**Peptidase S1 domain-containing protein (CTRB2) in Sus scrofa**

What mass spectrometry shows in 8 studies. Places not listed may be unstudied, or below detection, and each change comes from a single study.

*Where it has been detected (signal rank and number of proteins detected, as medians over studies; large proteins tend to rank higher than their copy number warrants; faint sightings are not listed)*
- pancreas [rank 62 of 6500 (2 studies, 29 to 95)]
- ileal contents [rank 64 of 270 (1 study)]
- feces (microbial community with Sus scrofa domesticus) [rank 95 of 160 (1 study)]
- anterior pituitary cells [rank 660 of 6400 (1 study)]
- granulosa cells [rank 610 of 3100 (1 study)]
- proximal colon [rank 760 of 3500 (1 study)]
- sperm [rank 630 of 1700 (1 study)]
- cecum [rank 1400 of 3500 (1 study)]